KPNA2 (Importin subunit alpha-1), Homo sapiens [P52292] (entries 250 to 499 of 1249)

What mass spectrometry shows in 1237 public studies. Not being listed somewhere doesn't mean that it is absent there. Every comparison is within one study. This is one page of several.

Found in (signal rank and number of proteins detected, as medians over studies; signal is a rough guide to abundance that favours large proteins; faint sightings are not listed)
- HL-60 cells | rank 680 of 4600 (6 studies, 250 to 910)
- KM12SM cells | rank 820 of 6700 (1 study)
- cancer cell lines | rank 840 of 6900 (2 studies, 530 to 1100)
- BxPC-3 cells | rank 490 of 2400 (1 study)
- SUIT-2 cells | rank 480 of 2300 (2 studies, 470 to 500)
- MEG-01 cells | rank 870 of 7300 (2 studies, 250 to 1500)
- sperm | rank 590 of 3300 (8 studies, middle half 460 to 680)
- MDA-MB-435 cells | rank 460 of 2000 (1 study)
- Huh7 cells (Homo sapiens with Poliovirus) | rank 440 of 1800 (1 study)
- LN-18 cells | rank 490 of 2300 (1 study)
- HT-1080 cells | rank 740 of 5000 (5 studies, 560 to 850)
- Huh7 cells (Homo sapiens with Dengue virus) | rank 440 of 1800 (1 study)
- OPM-2 cells | rank 950 of 8100 (1 study)
- 1BR3-hTERT cells | rank 910 of 7400 (1 study)
- HBEC3-KT cells | rank 720 of 4600 (1 study)
- COR-L24 cells | rank 980 of 8500 (1 study)
- iPSC-derived podocytes | rank 620 of 3400 (1 study)
- OCI-Ly1 cells | rank 950 of 7900 (1 study)
- Hep3B2.1-7 cells | rank 870 of 6600 (1 study)
- LM2 cells | rank 920 of 7400 (1 study)
- Mast97 cells | rank 1000 of 8700 (1 study)
- THP-1 cells | rank 720 of 4400 (19 studies, middle half 570 to 1200)
- HSB-2 cells | rank 620 of 3300 (1 study)
- lung endothelial cells | rank 1000 of 8500 (1 study)
- PEER cells | rank 630 of 3400 (1 study)
- OCI cells | rank 580 of 2900 (1 study)
- HFF-1 cells | rank 800 of 5400 (3 studies, 460 to 1800)
- KM12L4a cells | rank 820 of 5600 (1 study)
- CaOV3 cells | rank 780 of 5000 (1 study)
- SW1990 cells | rank 920 of 7000 (1 study)
- HCC1937 cells | rank 700 of 4100 (1 study)
- Caco-2 cells | rank 740 of 4500 (7 studies, 230 to 1800)
- intracellular in epithelial cells (Pseudomonas aeruginosa with Homo sapiens) | rank 720 of 4200 (1 study)
- HEK293T cells (Homo sapiens with Human immunodeficiency virus 1) | rank 310 of 800 (1 study)
- RT-112 cells | rank 560 of 2600 (2 studies, 300 to 830)
- iPSC-derived midbrain progenitor cells | rank 910 of 6700 (1 study)
- NB4 cells | rank 780 of 4900 (2 studies, 470 to 1100)
- PSN1 cells | rank 1100 of 8900 (1 study)
- HT-29 cells | rank 950 of 7100 (6 studies, 210 to 1400)
- ABC-1 cells | rank 650 of 3300 (1 study)
- ALL-SIL cells | rank 650 of 3300 (1 study)
- BPH1 cells | rank 450 of 1600 (1 study)
- lymphoblastoid cells | rank 680 of 3600 (2 studies, 590 to 780)
- Ewing sarcoma xenograft tumors (Homo sapiens with Mus musculus) | rank 850 of 5600 (1 study)
- HaCaT cells | rank 620 of 2900 (8 studies, middle half 400 to 960)
- SNU-387 cells | rank 910 of 6300 (2 studies, 700 to 1100)
- HCCLM3 cells | rank 880 of 5800 (1 study)
- N/TERT keratinocytes | rank 790 of 4700 (1 study)
- MDA-MB-231-LM2 cells | rank 860 of 5600 (1 study)
- SK-MEL-28 cells | rank 960 of 7000 (2 studies, 720 to 1200)
- fibroblasts (Homo sapiens with human cytomegalovirus) | rank 940 of 6600 (1 study)
- NCI-H292 cells | rank 890 of 6000 (1 study)
- SNU-C5 cells | rank 1000 of 8000 (1 study)
- JSQ-3 cells | rank 660 of 3300 (1 study)
- PNT1A cells | rank 840 of 5300 (1 study)
- Huh7 cells (Homo sapiens with MERS coronavirus) | rank 960 of 6900 (1 study)
- MD55A3 cells | rank 1000 of 7700 (1 study)
- HPDE cells | rank 590 of 2500 (1 study)
- SQ20B cells | rank 670 of 3200 (1 study)
- HCC827 cells | rank 800 of 4500 (2 studies, 280 to 1300)
- AC16 cells (Homo sapiens with Severe acute respiratory syndrome coronavirus 2) | rank 790 of 4400 (1 study)
- U-87 MG cells | rank 1000 of 7400 (3 studies, 490 to 1100)
- neural stem cell spheroids | rank 620 of 2600 (1 study)
- cardiac endothelial cells | rank 1100 of 8400 (1 study)
- WM239A cells | rank 1000 of 7200 (1 study)
- glioblastoma cells | rank 970 of 6400 (5 studies, 290 to 2000)
- telencephalic organoids | rank 930 of 5900 (1 study)
- TIG-3 cells | rank 1000 of 6700 (1 study)
- H1975 cells | rank 670 of 3000 (1 study)
- Calu-3 cells | rank 1100 of 7400 (2 studies, 760 to 1400)
- HepG2 cells | rank 940 of 5800 (21 studies, middle half 610 to 1200)
- GAMG cells | rank 1000 of 7000 (2 studies, 730 to 1300)
- PANC-1 and stellate cell co-culture | rank 580 of 2200 (1 study)
- BT-20 cells | rank 970 of 6000 (2 studies, 960 to 970)
- MDA-MB-468 cells | rank 930 of 5600 (5 studies, 580 to 1500)
- H226 cells | rank 700 of 3100 (1 study)
- Calu-3 cells (Homo sapiens with Severe acute respiratory syndrome coronavirus 2) | rank 1100 of 7400 (4 studies, 770 to 1200)
- activated CD4+ T cells | rank 730 of 3400 (1 study)
- MOLM-13 cells | rank 870 of 4800 (4 studies, 200 to 1400)
- PC-3 and PC-3M cells | rank 650 of 2600 (1 study)
- MCF7 and T47D cells | rank 1100 of 7400 (1 study)
- OVSAHO cells | rank 910 of 5000 (1 study)
- iPSC-derived dopaminergic neurons | rank 1200 of 8800 (1 study)
- LPS141 cells | rank 1100 of 6600 (1 study)
- NCI-H2030 cells | rank 970 of 5600 (2 studies, 480 to 1500)
- Huh7 cells (Homo sapiens with Zika virus) | rank 550 of 1800 (1 study)
- iPSC-derived neurons | rank 1100 of 6800 (6 studies, 210 to 1500)
- 22Rv1 cells | rank 930 of 5100 (9 studies, middle half 370 to 1500)
- mammary epithelial and breast cancer cell lines | rank 850 of 4300 (1 study)
- pancreatic ductal adenocarcinoma cells | rank 500 of 1400 (1 study)
- MKN45 cells | rank 650 of 2400 (1 study)
- iPSC-derived neural stem cells | rank 510 of 1500 (1 study)
- SCC13 cells | rank 870 of 4400 (1 study)
- iPSC-derived myoblasts | rank 1000 of 5700 (1 study)
- UMRC-2 cells | rank 650 of 2400 (1 study)
- B-ALL cells | rank 570 of 1800 (1 study)
- MDA-MB-415 cells | rank 840 of 4000 (1 study)
- olfactory neuroepithelial cells | rank 720 of 2900 (1 study)
- iPSC-derived neural stem cells (Homo sapiens with Dengue virus) | rank 520 of 1500 (1 study)
- LNCaP cells | rank 950 of 5000 (8 studies, middle half 630 to 1100)
- RPMI-8226 cells | rank 940 of 4900 (3 studies, 810 to 1700)
- CHME3 cells | rank 830 of 3800 (1 study)
- KM12 cells | rank 1000 of 5500 (2 studies, 470 to 1500)
- HepAD38 cells | rank 900 of 4400 (1 study)
- RC-K8 cells | rank 1200 of 7800 (1 study)
- placenta barrier model | rank 1100 of 7000 (1 study)
- BT-549 cells | rank 1000 of 5900 (4 studies, 520 to 1700)
- A549-hACE2 cells (Homo sapiens with Severe acute respiratory syndrome coronavirus 2) | rank 1100 of 6700 (1 study)
- podocytes | rank 700 of 2700 (2 studies, 560 to 850)
- cervical squamous cell carcinoma cells | rank 1100 of 6300 (1 study)
- MDA-MB-436 cells | rank 560 of 1600 (1 study)
- HGEK-16 gingival keratinocytes (Homo sapiens with Aggregatibacter aphrophilus with Aggregatibacter actinomycetemcomitans) | rank 790 of 3300 (1 study)
- Hs 578T cells | rank 1000 of 5600 (2 studies, 520 to 1600)
- neuroblastoma cells | rank 730 of 2700 (2 studies, 650 to 800)
- brainstem organoids | rank 770 of 3000 (1 study)
- CD4+ CAR-T cells | rank 1000 of 5100 (1 study)
- dermal microvascular endothelial cells | rank 1200 of 6700 (2 studies, 350 to 2000)
- HUVEC | rank 1100 of 6000 (7 studies, 790 to 1400)
- H1688 cells | rank 660 of 2200 (1 study)
- NB1 cells | rank 1300 of 8300 (2 studies, 660 to 1900)
- MRC-5 cells | rank 980 of 4700 (2 studies, 630 to 1300)
- Burkitt lymphoma tumor | rank 1000 of 4900 (1 study)
- iPSC-derived astrocytes (Homo sapiens with JC polyomavirus) | rank 1200 of 7600 (1 study)
- aortic smooth muscle cells | rank 1000 of 5300 (1 study)
- HFFF2 cells (Homo sapiens with Human betaherpesvirus 5) | rank 1200 of 6800 (1 study)
- HaCaT cells (Homo sapiens with Human alphaherpesvirus 1) | rank 1100 of 5800 (1 study)
- AGS cells | rank 1100 of 5300 (3 studies, 820 to 1400)
- blood outgrowth endothelial cells | rank 1300 of 8300 (1 study)
- NCI-H1568 cells | rank 1200 of 7200 (1 study)
- umbilical vein endothelial cells | rank 940 of 4100 (6 studies, 490 to 1700)
- astrocytes | rank 930 of 4000 (3 studies, 240 to 2200)
- PL45 cells | rank 730 of 2500 (1 study)
- endothelial colony forming cells | rank 1400 of 8300 (1 study)
- aortic endothelial cells | rank 1200 of 6100 (2 studies, 1000 to 1300)
- SK-N-SH cells (Homo sapiens with West Nile virus) | rank 850 of 3200 (1 study)
- RCC4 cells | rank 1200 of 6300 (1 study)
- iPSC-derived endothelial cells | rank 1200 of 6700 (1 study)
- MV4-11 cells | rank 1200 of 6300 (6 studies, 280 to 1500)
- HFF cells infected with parasites (Toxoplasma gondii with Homo sapiens) | rank 960 of 4000 (1 study)
- SW480 and SW620 cells | rank 920 of 3700 (1 study)
- MUTZ-3 cells | rank 980 of 4200 (1 study)
- H441 cells | rank 1300 of 7600 (3 studies, 460 to 1500)
- NALM-6 cells | rank 1400 of 8100 (1 study)
- A549-hACE2 cells | rank 1200 of 6700 (1 study)
- fibroblasts | rank 1200 of 5700 (6 studies, 200 to 2300)
- Hs 766T cells | rank 750 of 2400 (2 studies, 570 to 930)
- MRC-5 cells (Homo sapiens with Simian adenovirus Y25 with Severe acute respiratory syndrome coronavirus 2) | rank 1200 of 5900 (1 study)
- A-498 cells | rank 1100 of 5300 (2 studies, 390 to 1900)
- SK-N-SH cells (Homo sapiens with Japanese encephalitis virus) | rank 870 of 3200 (1 study)
- liver sinusoidal endothelial cells | rank 1300 of 6800 (1 study)
- RH36 cells | rank 1000 of 4300 (1 study)
- 2-cell embryo | rank 1200 of 6100 (1 study)
- cancer-associated fibroblasts | rank 1300 of 6700 (2 studies, 1200 to 1300)
- dental pulp stem cells | rank 1000 of 4400 (1 study)
- SW48 cells | rank 910 of 3400 (1 study)
- iPSC-derived cardiomyocytes | rank 1100 of 4600 (8 studies, middle half 410 to 1200)
- colorectal cancer organoids | rank 1200 of 6300 (2 studies, 940 to 1600)
- WaGa cells (Homo sapiens with Merkel cell polyomavirus) | rank 1000 of 4200 (1 study)
- HMy2.C1R cells | rank 1400 of 7700 (1 study)
- HK-2 cells (Homo sapiens with Severe acute respiratory syndrome coronavirus 2) | rank 1000 of 4300 (1 study)
- fibroblasts (Homo sapiens with Murine respirovirus) | rank 1400 of 7300 (1 study)
- LNCaP AI cells | rank 1300 of 6700 (1 study)
- SK-BR-3 cells | rank 1200 of 5600 (3 studies, 320 to 1300)
- RMG-1 cells | rank 810 of 2500 (1 study)
- urothelial tumor cells | rank 980 of 3700 (1 study)
- SNU-475 cells | rank 510 of 1000 (1 study)
- diffuse intrinsic pontine glioma cells | rank 820 of 2600 (1 study)
- GP2d cells | rank 1300 of 6200 (1 study)
- dermal lymphatic endothelial cells | rank 1100 of 4600 (1 study)
- RD cells (Homo sapiens with Enterovirus A71) | rank 830 of 2600 (1 study)
- NUGC cells | rank 780 of 2200 (1 study)
- OE19 cells | rank 930 of 3200 (1 study)
- LS180 cells | rank 1700 of 11000 (1 study)
- SK-HEP-1 cells | rank 1000 of 3600 (1 study)
- H460 cells | rank 1200 of 4800 (2 studies, 1100 to 1300)
- liver endothelial cells | rank 1600 of 8400 (1 study)
- KMS-34 cells | rank 1200 of 4700 (1 study)
- HPAC cells | rank 830 of 2400 (3 studies, 540 to 1300)
- limbal epithelial stem cells | rank 1100 of 4100 (1 study)
- iPSC-derived neural cells | rank 1600 of 8300 (1 study)
- cholangiocytes | rank 1500 of 7500 (1 study)
- urothelial tumoroids | rank 1100 of 3800 (1 study)
- SW1463 cells | rank 1600 of 8600 (1 study)
- low-grade serous ovarian carcinoma cell lines | rank 1300 of 5500 (1 study)
- SK-OV-3 cells | rank 1200 of 4400 (4 studies, 730 to 1300)
- NCM460 cells | rank 640 of 1300 (1 study)
- K029A cells | rank 1400 of 6600 (1 study)
- acute myeloid leukemia cells | rank 1100 of 4300 (1 study)
- TEX cells | rank 1400 of 6800 (1 study)
- stem cell-derived islets | rank 1200 of 4700 (1 study)
- 1411H cells | rank 800 of 2100 (1 study)
- SK-N-SH cells | rank 1000 of 3300 (1 study)
- SCC61 cells | rank 1000 of 3300 (1 study)
- MKN cells | rank 830 of 2200 (1 study)
- MM.1S cells | rank 1300 of 5600 (8 studies, middle half 880 to 1600)
- HGEK-16 gingival keratinocytes | rank 980 of 3100 (1 study)
- mammary xenograft tumor (Homo sapiens with Mus musculus) | rank 1600 of 8100 (1 study)
- SCaBER cells | rank 1300 of 5400 (1 study)
- OSU-CLL cells | rank 520 of 840 (1 study)
- bone marrow mesenchymal stem cells | rank 1300 of 5500 (2 studies, 1100 to 1600)
- tumor | rank 1400 of 6200 (1 study)
- Huh7 cells (Homo sapiens with Severe acute respiratory syndrome coronavirus 2) | rank 1400 of 5900 (2 studies, 730 to 2000)
- HSMM-C3 cells | rank 1200 of 4100 (1 study)
- DKFZ-BT66 cells | rank 1400 of 5700 (1 study)
- teratoma | rank 1100 of 3400 (1 study)
- OKF6/TERT1 cells | rank 1200 of 4100 (1 study)
- SCC-25 cells | rank 1000 of 3300 (1 study)
- EBC-1 cells | rank 1300 of 5000 (2 studies, 1200 to 1400)
- HCC38 cells | rank 570 of 960 (1 study)
- HFFF-TERT fibroblasts (Homo sapiens with Vaccinia virus) | rank 1500 of 6900 (2 studies, 900 to 2200)
- SiHa cells | rank 700 of 1400 (1 study)
- fibroblasts (Homo sapiens with Human betaherpesvirus 5) | rank 1500 of 6900 (1 study)
- germinal vesicle oocytes | rank 1500 of 6000 (1 study)
- iPSC-derived cortical neurons | rank 1400 of 5500 (2 studies, 1200 to 1600)
- cerebral organoids | rank 1400 of 5700 (8 studies, middle half 700 to 2500)
- induced neurons | rank 1500 of 5900 (5 studies, 1200 to 2400)
- H292 cells | rank 780 of 1700 (1 study)
- medulloblastoma tumor | rank 1700 of 8300 (1 study)
- iPSC-derived neural stem cells (Homo sapiens with Zika virus) | rank 740 of 1500 (1 study)
- KCNR cells | rank 1800 of 8700 (1 study)
- luminal progenitor cells | rank 1500 of 5800 (1 study)
- HGEK-16 gingival keratinocytes (Homo sapiens with Aggregatibacter aphrophilus) | rank 1100 of 3300 (1 study)
- iPSC-derived neuronal cells | rank 1700 of 7600 (1 study)
- KGN cells | rank 1200 of 4100 (3 studies, 1000 to 1600)
- UPMD2 cells | rank 1100 of 3200 (1 study)
- oocytes | rank 860 of 1900 (1 study)
- skin fibroblasts | rank 1300 of 4300 (8 studies, middle half 1100 to 1800)
- HFFF-TERT fibroblasts | rank 1600 of 6900 (2 studies, 980 to 2300)
- CFPAC-1 cells | rank 900 of 2100 (1 study)
- HFFF-TERT fibroblasts (Homo sapiens with Human betaherpesvirus 5) | rank 1700 of 7000 (2 studies, 1600 to 1700)
- HPAF-II cells | rank 1000 of 2700 (3 studies, 1000 to 2100)
- medulloblastoma | rank 1800 of 7700 (2 studies, 1700 to 1800)
- pericytes (Homo sapiens with Severe acute respiratory syndrome coronavirus 2) | rank 1600 of 6500 (1 study)
- HGEK-16 gingival keratinocytes (Homo sapiens with Aggregatibacter actinomycetemcomitans) | rank 1200 of 3300 (1 study)
- SK-N-SH cells (Homo sapiens with Severe acute respiratory syndrome coronavirus 2) | rank 1400 of 4600 (1 study)
- Merkel cell carcinoma xenograft tumor (Homo sapiens with Mus musculus) | rank 2100 of 11000 (1 study)
- glioblastoma primary cells | rank 1100 of 3200 (1 study)
- lentoid bodies | rank 1900 of 8700 (1 study)
- amniotic fluid cells | rank 1100 of 2700 (1 study)
- endothelial cells | rank 1100 of 2700 (2 studies, 610 to 1500)
- mesenchymal stem cells | rank 1600 of 6300 (3 studies, 1300 to 1900)
- imBMEP-A cells | rank 1200 of 3500 (1 study)
- prostate tumor orthograft (Homo sapiens with Mus musculus) | rank 1100 of 3000 (1 study)
- MCF10A cells | rank 1400 of 4500 (10 studies, middle half 1200 to 1900)
- intrahepatic cholangiocarcinoma cell lines | rank 1100 of 2700 (1 study)
- microglia | rank 1800 of 7200 (1 study)
- iPSC-derived microglia | rank 1700 of 6500 (1 study)
- T cells | rank 1300 of 3900 (6 studies, 220 to 1600)
- osteoblasts | rank 1800 of 7100 (1 study)
- frontal lobe | rank 1200 of 3000 (1 study)